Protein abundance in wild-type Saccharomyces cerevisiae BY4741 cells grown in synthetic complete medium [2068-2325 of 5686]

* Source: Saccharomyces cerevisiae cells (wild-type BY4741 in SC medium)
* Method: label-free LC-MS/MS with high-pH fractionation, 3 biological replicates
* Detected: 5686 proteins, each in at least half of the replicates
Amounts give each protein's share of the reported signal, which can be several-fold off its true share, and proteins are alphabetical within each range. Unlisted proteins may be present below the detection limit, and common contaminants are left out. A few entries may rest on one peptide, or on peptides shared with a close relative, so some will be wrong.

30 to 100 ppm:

| gene | accession | protein |
| --- | --- | --- |
| AIM21 | P40563 | Altered inheritance of mitochondria protein 21 |
| ALD3_2 | A0A6C1ED76 | Aldehyde dehydrogenase |
| ALG9 | P53868 | Alpha-1,2-mannosyltransferase ALG9 |
| APL3 | P38065 | AP-2 complex subunit alpha |
| APM1 | Q00776 | AP-1 complex subunit mu-1-I |
| ARG8 | P18544 | Acetylornithine aminotransferase, mitochondrial |
| ARX1 | Q03862 | Probable metalloprotease ARX1 |
| CAB4 | P53332 | Phosphopantetheine adenylyltransferase |
| CDC73 | Q06697 | Cell division control protein 73 |
| DRE2 | C7GX69 | Fe-S cluster assembly protein DRE2 |
| DSD1 | P53095 | D-serine dehydratase |
| EBS1 | Q03466 | Nonsense-mediated mRNA decay factor EBS1 |
| ENP1 | P38333 | Essential nuclear protein 1 |
| FET3 | P38993 | Iron transport multicopper oxidase FET3 |
| GEM1_2 | A0A6C1E2D9 | Mitochondrial Rho GTPase |
| GIP3_2 | A0A6C1EFV8 | Protein phosphatase regulator gip3 |
| GPI17_2 | A0A6C1E328 | GPI transamidase component |
| LDO45 | P40218 | Lipid droplet organization protein LDO45 |
| MNN2 | P38069 | Alpha-1,2-mannosyltransferase MNN2 |
| NSE1 | Q07913 | Non-structural maintenance of chromosomes element 1 |
| NUP159 | P40477 | Nucleoporin NUP159 |
| OCA5 | A6ZSM1 | Oxidant-induced cell-cycle arrest protein 5 |
| PBR1 | P53878 | Uncharacterized oxidoreductase YNL181W |
| PDR5_2 | A0A6C1E8N9 | ATP-binding cassette multidrug transporter pdr5 |
| POL2 | P21951 | DNA polymerase epsilon catalytic subunit A |
| PRE4_2 | A0A6C1E6Q0 | Proteasome subunit beta |
| PSG1 | P36081 | PMA1 stabilization in the Golgi protein 1 |
| QCR10 | P37299 | Cytochrome b-c1 complex subunit 10, mitochondrial |
| RCY1 | P39531 | Recyclin-1 |
| RIX7 | Q07844 | Ribosome biogenesis ATPase RIX7 |
| SCY_1854 | A6ZTX1 | Uncharacterized protein |
| SPT16 | P32558 | FACT complex subunit SPT16 |
| STE6 | P12866 | Alpha-factor-transporting ATPase |
| TDA3 | P38758 | Putative oxidoreductase TDA3 |
| TFC7 | Q12415 | Transcription factor tau 55 kDa subunit |
| TIM11 | P81449 | ATP synthase subunit e, mitochondrial |
| UBP15 | P50101 | Ubiquitin carboxyl-terminal hydrolase 15 |
| VAN1 | P23642 | Mannan polymerase I complex VAN1 subunit |
| VIN7_1156 | H0GER5 | Alkaline phosphatase |
| VIN7_6377 | H0GT36 | Signal recognition particle receptor subunit alpha homolog |
| VIN7_9000 | H0GYY8 | YML079W-like protein |
| YEL043W | P32618 | Uncharacterized protein YEL043W |
| YOS9 | Q99220 | Protein OS-9 homolog |
| YRA2 | A7A075 | RNA annealing protein YRA2 |

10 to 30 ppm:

| gene | accession | name |
| --- | --- | --- |
| ABF1 | P14164 | ARS-binding factor 1 |
| ADD37 | Q03233 | Alpha1-proteinase inhibitor-degradation deficient protein 37 |
| ADE8 | P04161 | Phosphoribosylglycinamide formyltransferase |
| AFG2_2 | A0A6C1EDN2 | AAA+-type ATPase |
| AIM41 | B3LJN9 | Altered inheritance of mitochondria protein 41, mitochondrial |
| ALD2 | P47771 | Aldehyde dehydrogenase [NAD(P)+] 1 |
| AMD1 | P15274 | AMP deaminase |
| ANP1 | P32629 | Mannan polymerase II complex ANP1 subunit |
| APD1 | P38281 | Actin patches distal protein 1 |
| APL4 | Q12028 | AP-1 complex subunit gamma-1 |
| ARG8_2 | A0A6C1EGI8 | Acetylornithine aminotransferase, mitochondrial |
| ARP9 | Q05123 | Actin-like protein ARP9 |
| ATP18 | P81450 | ATP synthase subunit J, mitochondrial |
| AWRI1631_102620 | B5VLM4 | GPN-loop GTPase |
| AWRI1631_20990 | B5VDX6 | Trehalase |
| AWRI1631_21440 | B5VE21 | YBR056Wp-like protein |
| BBC1 | P47068 | Myosin tail region-interacting protein MTI1 |
| BCH1 | Q05029 | Protein BCH1 |
| BOI1 | P38041 | BEM1-interacting protein 1 |
| BOI2 | P39969 | BEM1-interacting protein 2 |
| BUD13 | P46947 | Pre-mRNA-splicing factor CWC26 |
| BUD7 | Q08754 | Bud site selection protein 7 |
| BUL1 | P48524 | Ubiquitin ligase-binding protein BUL1 |
| BUL2 | Q03758 | Ubiquitin ligase-binding protein BUL2 |
| CDC55 | Q00362 | Protein phosphatase PP2A regulatory subunit B |
| CIT3 | P43635 | Citrate synthase 3, mitochondrial |
| CKB1 | P43639 | Casein kinase II subunit beta |
| CMP2 | P14747 | Serine/threonine-protein phosphatase 2B catalytic subunit A2 |
| COX1 | P00401 | Cytochrome c oxidase subunit 1 |
| CRC1 | Q12289 | Mitochondrial carnitine carrier |
| CTF4 | Q01454 | DNA polymerase alpha-binding protein |
| CYC3 | P06182 | Holocytochrome-c synthase |
| DBP8 | A6ZT77 | ATP-dependent RNA helicase DBP8 |
| DBP9 | A7A1G0 | ATP-dependent RNA helicase DBP9 |
| DCP1 | Q12517 | mRNA-decapping enzyme subunit 1 |
| DID2 | P69771 | Vacuolar protein-sorting-associated protein 46 |
| DIS3 | Q08162 | Exosome complex exonuclease DIS3 |
| DNF3_1 | A0A6C1DX97 | Phospholipid-transporting ATPase |
| DOT6 | P40059 | Transcriptional regulatory protein DOT6 |
| DPH1 | P40487 | 2-(3-amino-3-carboxypropyl)histidine synthase subunit 1 |
| DPL1 | Q05567 | Sphingosine-1-phosphate lyase |
| DUS3_2 | A0A6C1EDQ8 | tRNA-dihydrouridine(47) synthase [NAD(P)(+)] |
| EC1118_1B15_2608g | D3UEK6 | Cyc8p |
| EIS1_2 | A0A6C1ECV6 | Eisosome assembly protein |
| ELO2 | P25358 | Fatty acid elongase 2 |
| ENV7 | Q12003 | Serine/threonine-protein kinase ENV7 |
| ERP2 | P39704 | Protein ERP2 |
| ERV46 | P39727 | ER-derived vesicles protein ERV46 |
| EXP1 | Q07541 | ER export of PMA1 protein 1 |
| FAR8 | Q05040 | Factor arrest protein 8 |
| FAT1 | P38225 | Very long-chain fatty acid transport protein |
| FET5 | P43561 | Iron transport multicopper oxidase FET5 |
| FMP25 | Q08023 | Protein FMP25, mitochondrial |
| FOL3 | Q12676 | Dihydrofolate synthetase |
| FPR3 | P38911 | Peptidyl-prolyl cis-trans isomerase |
| FSF1_2 | A0A6C1E9L0 | Sidoreflexin |
| GAD1 | Q04792 | Glutamate decarboxylase |
| GCD10 | P41814 | tRNA (adenine(58)-N(1))-methyltransferase non-catalytic subunit TRM6 |
| GCD14 | P46959 | tRNA (adenine(58)-N(1))-methyltransferase catalytic subunit TRM61 |
| GCD6 | P32501 | Translation initiation factor eIF2B subunit epsilon |
| GEA1 | P47102 | ARF guanine-nucleotide exchange factor 1 |
| GET1 | A6ZUX3 | Golgi to ER traffic protein 1 |
| GIR2 | Q03768 | Protein GIR2 |
| GOS1 | P38736 | Golgi SNAP receptor complex member 1 |
| GRH1 | Q04410 | GRASP65 homolog protein 1 |
| GRS66_007975 | A0A6C1E953 | Uncharacterized protein |
| GRS66_008674 | A0A6C1EAK7 | Succinate dehydrogenase [ubiquinone] flavoprotein subunit, mitochondrial |
| GRX4 | P32642 | Monothiol glutaredoxin-4 |
| GTB1 | Q04924 | Glucosidase 2 subunit beta |
| GUT2_2 | A0A6C1E9M0 | Glycerol-3-phosphate dehydrogenase |
| HAT2 | P39984 | Histone acetyltransferase type B subunit 2 |
| HEH2 | Q03281 | Inner nuclear membrane protein HEH2 |
| HEL2 | Q05580 | E3 ubiquitin-protein ligase HEL2 |
| HEM3 | P28789 | Porphobilinogen deaminase |
| HFD1 | Q04458 | Fatty aldehyde dehydrogenase HFD1 |
| HLJ1 | P48353 | Protein HLJ1 |
| HNM1 | P19807 | Choline transporter |
| HRB1 | P38922 | Serine/arginine (SR)-type shuttling mRNA binding protein HRB1 |
| HUL5 | P53119 | E3 ubiquitin-protein ligase HUL5 |
| IML2_2 | A0A6C1EA82 | Mitochondrial outer membrane protein iml2 |
| K7_TPS3 | G2WKW9 | K7_Tps3p |
| KRE6 | P32486 | Beta-glucan synthesis-associated protein KRE6 |
| KRE9 | P39005 | Cell wall synthesis protein KRE9 |
| LAC1 | A6ZZV7 | Sphingosine N-acyltransferase LAC1 |
| LAS17 | Q12446 | Proline-rich protein LAS17 |
| LCP5 | P40079 | U3 small nucleolar ribonucleoprotein protein LCP5 |
| LSM2 | P38203 | LSM complex subunit LSM2 |
| LUC7 | Q07508 | Protein LUC7 |
| MEF1 | P25039 | Elongation factor G, mitochondrial |
| MET12 | P46151 | Methylenetetrahydrofolate reductase 1 |
| MET3 | P08536 | Sulfate adenylyltransferase |
| MET7_2 | A0A6C1EAH4 | Folylpolyglutamate synthase |
| MKT1 | P40850 | Post-transcriptional regulator MKT1 |
| MLP1 | Q02455 | Protein MLP1 |
| MNS1 | P32906 | Endoplasmic reticulum mannosyl-oligosaccharide 1,2-alpha-mannosidase |
| MON2 | P48563 | Protein MON2 |
| MPD2 | Q99316 | Protein disulfide isomerase MPD2 |
| MSC6 | Q08818 | Meiotic sister-chromatid recombination protein 6, mitochondrial |
| MSN5 | P52918 | Protein MSN5 |
| MSS4 | P38994 | Phosphatidylinositol 4-phosphate 5-kinase MSS4 |
| MYO4 | P32492 | Myosin-4 |
| NAM7 | P30771 | ATP-dependent helicase NAM7 |
| NAS6 | P50086 | Probable 26S proteasome regulatory subunit p28 |
| NCB2 | Q92317 | Negative cofactor 2 complex subunit beta |
| NDI1 | P32340 | Rotenone-insensitive NADH-ubiquinone oxidoreductase, mitochondrial |
| NIC96 | P34077 | Nucleoporin NIC96 |
| NMT1 | P14743 | Glycylpeptide N-tetradecanoyltransferase |
| NMT1_2 | A0A6C1ECW1 | Glycylpeptide N-tetradecanoyltransferase |
| NOP16 | P40007 | Nucleolar protein 16 |
| NOP9_2 | A0A6C1E9N3 | Nucleolar protein 9 |
| OM45_2 | A0A6C1E8N3 | Mitochondrial outer membrane protein |
| OSH3 | P38713 | Oxysterol-binding protein homolog 3 |
| OSH6 | Q02201 | Oxysterol-binding protein homolog 6 |
| OST3_2 | A0A6C1E9A5 | Oligosaccharyl transferase subunit ost3/OST6 |
| PAP1 | P29468 | Poly(A) polymerase |
| PET10_2 | A0A6C1EBH4 | Petite colonies protein |
| PGA2 | P53903 | Processing of GAS1 and ALP protein 2 |
| PHO85 | P17157 | Cyclin-dependent protein kinase PHO85 |
| PIB2 | P53191 | Glutamine sensor PIB2 |
| PIB2_2 | A0A6C1E7C5 | Zn finger protein |
| PMC1 | P38929 | Calcium-transporting ATPase 2 |
| PMR1_2 | A0A6C1E7P2 | Calcium-transporting ATPase |
| PMT6 | P42934 | Dolichyl-phosphate-mannose--protein mannosyltransferase 6 |
| PNP1 | Q05788 | Purine nucleoside phosphorylase |
| PPM1 | Q04081 | Leucine carboxyl methyltransferase 1 |
| PPN1_1 | A0A6C1DRX7 | Endopolyphosphatase |
| PRP4 | P20053 | U4/U6 small nuclear ribonucleoprotein PRP4 |
| PRS2 | P38620 | Ribose-phosphate pyrophosphokinase 2 |
| PRS2_2 | A0A6C1E6M0 | ribose-phosphate diphosphokinase |
| PTC7 | P38797 | Protein phosphatase 2C homolog 7, mitochondrial |
| PUS4 | P48567 | tRNA pseudouridine synthase 4 |
| PUS7 | Q08647 | Multisubstrate pseudouridine synthase 7 |
| QCR8 | P08525 | Cytochrome b-c1 complex subunit 8, mitochondrial |
| QDR2 | P40474 | Quinidine resistance protein 2 |
| RBK1 | P25332 | Ribokinase |
| RCK2 | P38623 | Serine/threonine-protein kinase RCK2 |
| REF2 | P42073 | RNA end formation protein 2 |
| RFC2 | P40348 | Replication factor C subunit 2 |
| RFC5 | P38251 | Replication factor C subunit 5 |
| RKR1 | Q04781 | E3 ubiquitin-protein ligase listerin |
| RLP24 | Q07915 | Ribosome biogenesis protein RLP24 |
| RPC10 | P40422 | DNA-directed RNA polymerases I, II, and III subunit RPABC4 |
| RSN1 | Q03516 | Uncharacterized protein RSN1 |
| RTG2 | P32608 | Retrograde regulation protein 2 |
| RTN2 | Q12443 | Reticulon-like protein 2 |
| SAC7 | P17121 | GTPase-activating protein SAC7 |
| SAP155 | P43612 | SIT4-associating protein SAP155 |
| SAP30 | P38429 | Transcriptional regulatory protein SAP30 |
| SDH1 | Q00711 | Succinate dehydrogenase [ubiquinone] flavoprotein subunit, mitochondrial |
| SDO1 | Q07953 | Ribosome maturation protein SDO1 |
| SEC22 | P22214 | Protein transport protein SEC22 |
| SER33 | P40510 | D-3-phosphoglycerate dehydrogenase 2 |
| SFH1 | Q06168 | Chromatin structure-remodeling complex subunit SFH1 |
| SFK1 | P35735 | Protein SFK1 |
| SFT2 | P38166 | Protein transport protein SFT2 |
| SGT1 | Q08446 | Protein SGT1 |
| SIN3 | P22579 | Transcriptional regulatory protein SIN3 |
| SKI8 | Q02793 | Antiviral protein SKI8 |
| SKY1 | Q03656 | Serine/threonine-protein kinase SKY1 |
| SNF7 | P39929 | Vacuolar-sorting protein SNF7 |
| SNL1 | P40548 | HSP70 co-chaperone SNL1 |
| SNZ3 | P43545 | Probable pyridoxal 5'-phosphate synthase subunit SNZ3 |
| SOF1 | P33750 | Protein SOF1 |
| SPG4 | A6ZMG4 | Stationary phase protein 4 |
| SPS19 | A6ZRN6 | 2,4-dienoyl-CoA reductase [(3E)-enoyl-CoA-producing] |
| SRP14 | P38985 | Signal recognition particle subunit SRP14 |
| SSM4 | P40318 | ERAD-associated E3 ubiquitin-protein ligase DOA10 |
| STE13 | P33894 | Dipeptidyl aminopeptidase A |
| STV1 | P37296 | V-type proton ATPase subunit a, Golgi isoform |
| SUM1 | P46676 | Suppressor of mar1-1 protein |
| TAF1 | P46677 | Transcription initiation factor TFIID subunit 1 |
| TES1 | P41903 | Peroxisomal acyl-coenzyme A thioester hydrolase 1 |
| TIF4631 | P39935 | Eukaryotic initiation factor 4F subunit p150 |
| TMA16 | Q08687 | Translation machinery-associated protein 16 |
| TMT1 | P32643 | Trans-aconitate 3-methyltransferase |
| TNA1 | P53322 | High-affinity nicotinic acid transporter |
| TPO3 | Q06451 | Polyamine transporter 3 |
| TRM11 | Q12463 | tRNA (guanine(10)-N(2))-methyltransferase |
| TRM5 | N1P242 | tRNA (guanine(37)-N1)-methyltransferase |
| TRM7 | P38238 | tRNA (cytidine(32)/guanosine(34)-2'-O)-methyltransferase |
| TRP4 | P07285 | Anthranilate phosphoribosyltransferase |
| TRS130 | Q03660 | Trafficking protein particle complex II-specific subunit 130 |
| TY1A-BL | Q12266 | Transposon Ty1-BL Gag polyprotein |
| TYR1 | P20049 | Prephenate dehydrogenase [NADP(+)] |
| TYR1_2 | A0A6C1E5X0 | Prephenate dehydrogenase [NADP(+)] |
| UBA2 | P52488 | Ubiquitin-activating enzyme E1-like |
| UBA3 | Q99344 | NEDD8-activating enzyme E1 catalytic subunit |
| UFD2 | P54860 | E4 ubiquitin-protein ligase UFD2 |
| URA10 | P30402 | Orotate phosphoribosyltransferase 2 |
| UTP21 | Q06078 | U3 small nucleolar RNA-associated protein 21 |
| UTP4 | Q06679 | U3 small nucleolar RNA-associated protein 4 |
| VIN7_10230 | H0H1R7 | Signal recognition particle subunit SRP68 |
| VIN7_3656 | H0GLW8 | Mic17p |
| VIN7_5872 | H0GRX2 | Syp1p |
| VIN7_6461 | H0GTA0 | Elongation factor 2 |
| VIN7_6597 | H0GTL1 | Phosphoacetylglucosamine mutase |
| VIN7_6897 | H0GUC0 | YFR011C-like protein |
| VIN7_7333 | H0GVA4 | Dihydrolipoamide dehydrogenase-binding protein of pyruvate dehydrogenase complex |
| VIN7_7699 | H0GW56 | Om45p |
| VIN7_8880 | H0GYP3 | Ste23p |
| VIN7_9387 | H0GZU6 | Atp11p |
| VIR1 | P53185 | Protein virilizer |
| VPS29 | P38759 | Vacuolar protein sorting-associated protein 29 |
| VPS45 | P38932 | Vacuolar protein sorting-associated protein 45 |
| VPS74 | Q06385 | Vacuolar protein sorting-associated protein 74 |
| YCK1 | P23291 | Casein kinase I homolog 1 |
| YCR051W | P25631 | Ankyrin repeat-containing protein YCR051W |
| YGR266W | P53326 | Uncharacterized protein YGR266W |
| YIF1 | P53845 | Protein transport protein YIF1 |
| YIP4 | P53093 | Protein YIP4 |
| YLH47 | Q06493 | LETM1 domain-containing protein YLH47, mitochondrial |
| YPT32 | P51996 | GTP-binding protein YPT32/YPT11 |
| YSC83 | P32792 | UPF0744 protein YSC83 |
| YTA6 | P40328 | Probable 26S proteasome subunit YTA6 |